PTP1 (Tyrosine-protein phosphatase 1), Saccharomyces cerevisiae [P25044]

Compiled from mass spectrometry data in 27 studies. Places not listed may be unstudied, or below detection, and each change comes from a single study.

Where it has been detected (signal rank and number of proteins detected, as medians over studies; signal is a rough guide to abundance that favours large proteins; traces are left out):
- cultured cells [no. 2300 of 3800 (22 studies, middle half 1700 to 2600)]

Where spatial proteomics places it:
- cytosol [yeast cells]

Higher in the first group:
- tunicamycin (4 h) vs untreated [wild-type Saccharomyces cerevisiae cells grown in SCD medium]: 6.2x (n=4)
- rpn4 deletion vs wild type, both untreated [wild-type Saccharomyces cerevisiae cells grown in SCD medium]: 2.8x (n=4)
- 10 h vs 0 h in sporulation medium [diploid SK1 budding yeast cells]: 2.2x (n=3)
- ubc4 deletion vs wild type [exponentially growing Saccharomyces cerevisiae W303 cells in YEPD medium at 25 °C]: 1.3x (n=3)
- 8 mM DTT (2 h) vs untreated [whole-cell homogenate of Saccharomyces cerevisiae (strain SSY122) cells grown in SCD medium]: 1.8x (n=3)
- 2 ug/ml tunicamycin (3 h) vs untreated [whole-cell homogenate of Saccharomyces cerevisiae (strain SSY122) cells grown in SCD medium]: 1.7x (n=3)

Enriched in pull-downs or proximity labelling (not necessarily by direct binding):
- UV-crosslinked photoreactive cholesterol pull-down vs non-crosslinked control [cytosol fraction of Saccharomyces cerevisiae enriched for sterol-binding proteins, captured with photoreactive clickable cholesterol]: 2x (n=4)

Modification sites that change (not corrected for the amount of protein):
- S282 phosphorylation (P25044): nitrogen starvation vs exponential growth, wild type [Saccharomyces cerevisiae wild-type cells grown in synthetic dextrose complete medium]: 2.5x higher (n=6)